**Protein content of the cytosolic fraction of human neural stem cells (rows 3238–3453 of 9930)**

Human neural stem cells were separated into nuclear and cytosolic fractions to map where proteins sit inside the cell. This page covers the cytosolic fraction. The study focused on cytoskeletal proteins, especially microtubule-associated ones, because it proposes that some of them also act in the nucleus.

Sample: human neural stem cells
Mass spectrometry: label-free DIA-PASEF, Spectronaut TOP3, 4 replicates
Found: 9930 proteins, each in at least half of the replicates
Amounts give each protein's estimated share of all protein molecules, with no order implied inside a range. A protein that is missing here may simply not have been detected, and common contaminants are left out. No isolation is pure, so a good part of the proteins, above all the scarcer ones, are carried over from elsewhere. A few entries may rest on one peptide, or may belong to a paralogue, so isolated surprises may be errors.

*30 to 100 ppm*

| gene | name | usual location |
| --- | --- | --- |
| ABHD12 | Lysophosphatidylserine lipase ABHD12 | endoplasmic reticulum |
| ABHD6 | Monoacylglycerol lipase ABHD6 | late endosome membrane and lysosome |
| ADO | 2-aminoethanethiol dioxygenase |  |
| ADPGK | ADP-dependent glucokinase | secreted |
| AKAP1 | A-kinase anchor protein 1, mitochondrial | mitochondrion |
| AKAP13 | A-kinase anchor protein 13 | cytoplasm and cytosol |
| ALG5 | Dolichyl-phosphate beta-glucosyltransferase | endoplasmic reticulum |
| ANAPC7 | Anaphase-promoting complex subunit 7 | cytoplasm and cytoskeleton |
| ANKRA2 | Ankyrin repeat family A protein 2 | cytoplasm and cytoskeleton |
| ANKS1A | Ankyrin repeat and SAM domain-containing protein 1A | cytoplasm and cell projection |
| ANO6 | Anoctamin-6 | cell membrane |
| APPL2 | DCC-interacting protein 13-beta | early endosome membrane and nucleus |
| AQR | RNA helicase aquarius | nucleus and nucleoplasm |
| ARFGAP1 | ADP-ribosylation factor GTPase-activating protein 1 | cytoplasm and Golgi |
| ARIH2 | E3 ubiquitin-protein ligase ARIH2 | nucleus and cytoplasm |
| ASF1A | Histone chaperone ASF1A | nucleus and chromosome |
| ATRAID | All-trans retinoic acid-induced differentiation factor | nucleus and cell membrane |
| AVEN | Cell death regulator Aven | endomembrane system |
| BAG5 | BAG family molecular chaperone regulator 5 |  |
| BUD31 | Protein BUD31 homolog | nucleus |
| CAMSAP1 | Calmodulin-regulated spectrin-associated protein 1 | cytoplasm and cytoskeleton |
| CARS2 | Probable cysteine--tRNA ligase, mitochondrial | mitochondrion |
| CASC3 | Protein CASC3 | cytoplasm and perinuclear region |
| CASP6 | Caspase-6 | cytoplasm and nucleus |
| CCDC25 | Coiled-coil domain-containing protein 25 | cell membrane and endomembrane system |
| CCNA2 | Cyclin-A2 | nucleus and cytoplasm |
| CDK5 | Cyclin-dependent kinase 5 | cytoplasm and nucleus |
| CELSR2 | Cadherin EGF LAG seven-pass G-type receptor 2 | cell membrane |
| CEP78 | Centrosomal protein of 78 kDa | cytoplasm and cytoskeleton |
| CETN3 | Centrin-3 | cytoplasm and cytoskeleton |
| CHD1L | Chromodomain-helicase-DNA-binding protein 1-like | nucleus and chromosome |
| CHMP2B | Charged multivesicular body protein 2b | cytoplasm and cytosol |
| CHP1 | Calcineurin B homologous protein 1 | nucleus and cytoplasm |
| CHTOP | Chromatin target of PRMT1 protein | nucleus and nucleolus |
| CLDN6 | Claudin-6 | cell junction and tight junction |
| CLYBL | Citramalyl-CoA lyase, mitochondrial | mitochondrion |
| COG4 | Conserved oligomeric Golgi complex subunit 4 | cytoplasm and cytosol |
| COG7 | Conserved oligomeric Golgi complex subunit 7 | Golgi |
| COMT | Catechol O-methyltransferase | cytoplasm and cell membrane |
| CPNE2 | Copine-2 | cytoplasm and nucleus |
| CRIP2 | Cysteine-rich protein 2 |  |
| CTSA | Lysosomal protective protein | lysosome |
| CTTNBP2 | Cortactin-binding protein 2 | cytoplasm and cell cortex |
| CUL4A | Cullin-4A |  |
| DCAF13 | DDB1- and CUL4-associated factor 13 | nucleus and nucleolus |
| DHPS | Deoxyhypusine synthase |  |
| DMAC1 | Distal membrane-arm assembly complex protein 1 | mitochondrion |
| DNAH17 | Dynein axonemal heavy chain 17 | cytoplasm and cytoskeleton |
| DNAJC5 | DnaJ homolog subfamily C member 5 | cytoplasm and cytosol |
| DROSHA | Ribonuclease 3 | nucleus and nucleolus |
| ECT2 | Protein ECT2 | nucleus and cytoplasm |
| EIF2AK4 | eIF-2-alpha kinase GCN2 | cytoplasm |
| EPHX2 | Bifunctional epoxide hydrolase 2 | cytoplasm and peroxisome |
| F11R | Junctional adhesion molecule A | cell junction and tight junction |
| F8 | Coagulation factor VIII | secreted and extracellular space |
| FAM234B | Protein FAM234B | membrane and Golgi |
| FAM91A1 | Protein FAM91A1 | Golgi and cytoplasmic vesicle |
| FBXO30 | F-box only protein 30 |  |
| FNBP1L | Formin-binding protein 1-like | cytoplasm and cytoskeleton |
| FTH1 | Ferritin heavy chain | cytoplasm and lysosome |
| FZD2 | Frizzled-2 | membrane and cell membrane |
| GABARAPL2 | Gamma-aminobutyric acid receptor-associated protein-like 2 | cytoplasmic vesicle and autophagosome |
| GABPB1 | GA-binding protein subunit beta-1 | nucleus |
| GCDH | Glutaryl-CoA dehydrogenase, mitochondrial | mitochondrion |
| GDPD1 | Lysophospholipase D GDPD1 | cytoplasm and membrane |
| GINS4 | DNA replication complex GINS protein SLD5 | nucleus and chromosome |
| GKAP1 | G kinase-anchoring protein 1 | Golgi |
| GLRX5 | Glutaredoxin-related protein 5, mitochondrial | mitochondrion |
| GOLM1 | Golgi membrane protein 1 | Golgi |
| GPSM1 | G-protein-signaling modulator 1 | cytoplasm and cytosol |
| GRB10 | Growth factor receptor-bound protein 10 | cytoplasm |
| GSTCD | Glutathione S-transferase C-terminal domain-containing protein | cytoplasm |
| GTF2E1 | General transcription factor IIE subunit 1 | nucleus |
| GYG1 | Glycogenin-1 | cytoplasm and nucleus |
| HAUS5 | HAUS augmin-like complex subunit 5 | cytoplasm and cytoskeleton |
| HEATR1 | HEAT repeat-containing protein 1 | nucleus and nucleolus |
| HOMER2 | Homer protein homolog 2 | cytoplasm and cell membrane |
| HSF1 | Heat shock factor protein 1 | nucleus and cytoplasm |
| IFITM3 | Interferon-induced transmembrane protein 3 | cell membrane and late endosome membrane |
| IFT74 | Intraflagellar transport protein 74 homolog | cell projection and cilium |
| IGFBP2 | Insulin-like growth factor-binding protein 2 | secreted |
| INTS9 | Integrator complex subunit 9 | nucleus and cytoplasm |
| IRF2BPL | Probable E3 ubiquitin-protein ligase IRF2BPL | nucleus |
| ITGA1 | Integrin alpha-1 | membrane |
| KBTBD11 | Kelch repeat and BTB domain-containing protein 11 |  |
| KIFBP | KIF-binding protein | cytoplasm and cytoskeleton |
| KLHDC4 | Kelch domain-containing protein 4 |  |
| LAMB1 | Laminin subunit beta-1 | secreted and extracellular space |
| LAPTM4A | Lysosomal-associated transmembrane protein 4A | endomembrane system |
| LAS1L | Ribosomal biogenesis protein LAS1L | nucleus and nucleolus |
| LDB1 | LIM domain-binding protein 1 | nucleus |
| LRIG1 | Leucine-rich repeats and immunoglobulin-like domains protein 1 | cell membrane |
| LRRC20 | Leucine-rich repeat-containing protein 20 |  |
| LRRFIP1 | Leucine-rich repeat flightless-interacting protein 1 | nucleus and cytoplasm |
| LSG1 | Large subunit GTPase 1 homolog | cytoplasm and endoplasmic reticulum |
| MAGED1 | Melanoma-associated antigen D1 | cytoplasm and cell membrane |
| MAGED4 | Melanoma-associated antigen D4 |  |
| MAGOH | Protein mago nashi homolog | nucleus and cytoplasm |
| MAP3K4 | Mitogen-activated protein kinase kinase kinase 4 | cytoplasm and perinuclear region |
| MARK3 | MAP/microtubule affinity-regulating kinase 3 | cell membrane and cell projection |
| MED30 | Mediator of RNA polymerase II transcription subunit 30 | nucleus |
| METTL13 | eEF1A lysine and N-terminal methyltransferase | cytoplasm and nucleus |
| MRPL16 | Large ribosomal subunit protein uL16m | mitochondrion |
| MRPL30 | Large ribosomal subunit protein uL30m | mitochondrion |
| MRPL43 | Large ribosomal subunit protein mL43 | mitochondrion |
| MRPS11 | Small ribosomal subunit protein uS11m | mitochondrion |
| MRPS21 | Small ribosomal subunit protein bS21m | mitochondrion |
| MRPS26 | Small ribosomal subunit protein mS26 | mitochondrion |
| MRPS28 | Small ribosomal subunit protein bS1m | mitochondrion |
| MRPS30 | Large ribosomal subunit protein mL65 | mitochondrion |
| MRTFB | Myocardin-related transcription factor B | nucleus |
| MTR | Methionine synthase | cytoplasm |
| MYCBP2 | E3 ubiquitin-protein ligase MYCBP2 | nucleus and cell projection |
| MYL6B | Myosin light chain 6B |  |
| MZT2B | Mitotic-spindle organizing protein 2B | cytoplasm and cytoskeleton |
| N4BP1 | NEDD4-binding protein 1 | cytoplasm and cytosol |
| NAB2 | NGFI-A-binding protein 2 | nucleus |
| NOL11 | Nucleolar protein 11 | nucleus and nucleolus |
| NOL4L | Nucleolar protein 4-like |  |
| NSUN4 | 5-cytosine rRNA methyltransferase NSUN4 | mitochondrion |
| NSUN6 | tRNA (cytosine(72)-C(5))-methyltransferase NSUN6 | cytoplasm |
| NUBP2 | Cytosolic Fe-S cluster assembly factor NUBP2 | nucleus and cytoplasm |
| NUDT11 | Diphosphoinositol polyphosphate phosphohydrolase 3-beta | cytoplasm |
| NUDT12 | NAD-capped RNA hydrolase NUDT12 | cytoplasm and peroxisome |
| NUDT4 | Diphosphoinositol polyphosphate phosphohydrolase 2 | cytoplasm |
| NUMB | Protein numb homolog | cell membrane and endosome membrane |
| OTUD4 | OTU domain-containing protein 4 | cytoplasm and nucleus |
| P3H3 | Prolyl 3-hydroxylase 3 | endoplasmic reticulum |
| PBRM1 | Protein polybromo-1 | nucleus |
| PCBD1 | Pterin-4-alpha-carbinolamine dehydratase | cytoplasm and nucleus |
| PHF23 | PHD finger protein 23 | nucleus and cytoplasm |
| PHKA2 | Phosphorylase b kinase regulatory subunit alpha, liver isoform | cell membrane |
| PIP4K2A | Phosphatidylinositol 5-phosphate 4-kinase type-2 alpha | cell membrane and nucleus |
| PLCH1 | 1-phosphatidylinositol 4,5-bisphosphate phosphodiesterase eta-1 | cytoplasm and membrane |
| PLEKHO2 | Pleckstrin homology domain-containing family O member 2 |  |
| POLE | DNA polymerase epsilon catalytic subunit A | nucleus |
| PPFIBP1 | Liprin-beta-1 | cytoplasm and cell cortex |
| PPP1R10 | Serine/threonine-protein phosphatase 1 regulatory subunit 10 | nucleus and chromosome |
| PPP3R1 | Calcineurin subunit B type 1 | cytoplasm and cytosol |
| PRMT8 | Protein arginine N-methyltransferase 8 | cell membrane |
| PRPS2 | Ribose-phosphate pyrophosphokinase 2 |  |
| PRR14 | Proline-rich protein 14 | chromosome and nucleus |
| PRRC2B | Protein PRRC2B |  |
| PSMG3 | Proteasome assembly chaperone 3 |  |
| PTGR2 | Prostaglandin reductase 2 | cytoplasm |
| PTPN2 | Tyrosine-protein phosphatase non-receptor type 2 | endoplasmic reticulum and nucleus |
| PTPRN2 | Receptor-type tyrosine-protein phosphatase N2 | cytoplasmic vesicle and secretory vesicle membrane |
| RBBP6 | E3 ubiquitin-protein ligase RBBP6 | nucleus and nucleolus |
| RBM12B | RNA-binding protein 12B |  |
| RBM3 | RNA-binding protein 3 | nucleus and cytoplasm |
| RELA | Transcription factor p65 | nucleus and cytoplasm |
| REXO2 | Oligoribonuclease, mitochondrial | mitochondrion and cytoplasm |
| RFT1 | Man(5)GlcNAc(2)-PP-dolichol translocation protein RFT1 | endoplasmic reticulum |
| RIC8A | Chaperone Ric-8A | cytoplasm and cell cortex |
| RIPOR2 | Rho family-interacting cell polarization regulator 2 | cytoplasm and cytoskeleton |
| RMND1 | Required for meiotic nuclear division protein 1 homolog | mitochondrion |
| RNASEH2A | Ribonuclease H2 subunit A | nucleus |
| RPS21 | Small ribosomal subunit protein eS21 | cytoplasm and cytosol |
| RPTOR | Regulatory-associated protein of mTOR | lysosome and cytoplasm |
| RRP15 | RRP15-like protein |  |
| SBNO1 | Protein strawberry notch homolog 1 | nucleus |
| SCAMP3 | Secretory carrier-associated membrane protein 3 | membrane |
| SCPEP1 | Retinoid-inducible serine carboxypeptidase | secreted |
| SDK2 | Protein sidekick-2 | cell membrane and synapse |
| SEC11A | Signal peptidase complex catalytic subunit SEC11A | endoplasmic reticulum |
| SEC62 | Translocation protein SEC62 | endoplasmic reticulum |
| SEH1L | Nucleoporin SEH1 | chromosome and centromere |
| SFT2D3 | Vesicle transport protein SFT2C | membrane |
| SH3BP4 | SH3 domain-binding protein 4 | membrane and clathrin-coated pit |
| SHPRH | E3 ubiquitin-protein ligase SHPRH |  |
| SIRT1 | NAD-dependent protein deacetylase sirtuin-1 | nucleus and pml body |
| SKA3 | Spindle and kinetochore-associated protein 3 | cytoplasm and cytoskeleton |
| SLC25A12 | Electrogenic aspartate/glutamate antiporter SLC25A12, mitochondrial | mitochondrion |
| SLC29A1 | Equilibrative nucleoside transporter 1 | basolateral cell membrane and apical cell membrane |
| SLC30A1 | Proton-coupled zinc antiporter SLC30A1 | cell membrane and basolateral cell membrane |
| SLC30A9 | Proton-coupled zinc antiporter SLC30A9, mitochondrial | mitochondrion and nucleus |
| SLC37A4 | Glucose-6-phosphate exchanger SLC37A4 | endoplasmic reticulum |
| SLMAP | Sarcolemmal membrane-associated protein | cell membrane and sarcolemma |
| SNF8 | Vacuolar-sorting protein SNF8 | cytoplasm and endosome membrane |
| SNTB2 | Beta-2-syntrophin | membrane and cytoplasmic vesicle |
| STAT3 | Signal transducer and activator of transcription 3 | cytoplasm and nucleus |
| SUPT6H | Transcription elongation factor SPT6 | nucleus |
| SUPV3L1 | ATP-dependent RNA helicase SUPV3L1, mitochondrial | nucleus and mitochondrion |
| TACO1 | Translational activator of cytochrome c oxidase 1 | mitochondrion |
| TCHP | Trichoplein keratin filament-binding protein | cytoplasm and cytoskeleton |
| TCP11L1 | T-complex protein 11-like protein 1 |  |
| TEX10 | Testis-expressed protein 10 | nucleus and nucleoplasm |
| THG1L | Probable tRNA(His) guanylyltransferase | cytoplasm and mitochondrion |
| TIMM17B | Mitochondrial import inner membrane translocase subunit Tim17-B | mitochondrion |
| TRAPPC13 | Trafficking protein particle complex subunit 13 |  |
| TRIM24 | Transcription intermediary factor 1-alpha | nucleus and cytoplasm |
| TRIM5 | Tripartite motif-containing protein 5 | cytoplasm and nucleus |
| TRIOBP | TRIO and F-actin-binding protein | nucleus and cytoplasm |
| TRIP12 | E3 ubiquitin-protein ligase TRIP12 | nucleus and nucleoplasm |
| TRNT1 | CCA tRNA nucleotidyltransferase 1, mitochondrial | mitochondrion and cytoplasm |
| TSPAN3 | Tetraspanin-3 | membrane |
| TSSC4 | U5 small nuclear ribonucleoprotein TSSC4 | nucleus and cytoplasm |
| TXLNA | Alpha-taxilin |  |
| UXT | Protein UXT | cytoplasm and nucleus |
| VAV2 | Guanine nucleotide exchange factor VAV2 |  |
| VIPAS39 | Spermatogenesis-defective protein 39 homolog | cytoplasm and cytoplasmic vesicle |
| VKORC1L1 | Vitamin K epoxide reductase complex subunit 1-like protein 1 | endoplasmic reticulum |
| VMA22 | Vacuolar ATPase assembly protein VMA22 | endosome and lysosome |
| VWA5A | von Willebrand factor A domain-containing protein 5A |  |
| WDR3 | WD repeat-containing protein 3 | nucleus and nucleolus |
| XAB2 | Pre-mRNA-splicing factor SYF1 | nucleus |
| XPO4 | Exportin-4 | cytoplasm and nucleus |
| XRCC4 | DNA repair protein XRCC4 | nucleus and chromosome |
| YIPF6 | Protein YIPF6 | Golgi |
| ZC3H14 | Zinc finger CCCH domain-containing protein 14 | nucleus and cytoplasm |
| ZC3H18 | Zinc finger CCCH domain-containing protein 18 | nucleus |
| ZMYM3 | Zinc finger MYM-type protein 3 | nucleus |
| ZNF189 | Zinc finger protein 189 | nucleus |
| ZNF219 | Zinc finger protein 219 | nucleus |
| ZNF574 | Zinc finger protein 574 | nucleus |
| ZNF706 | Zinc finger protein 706 | cytoplasm and nucleus |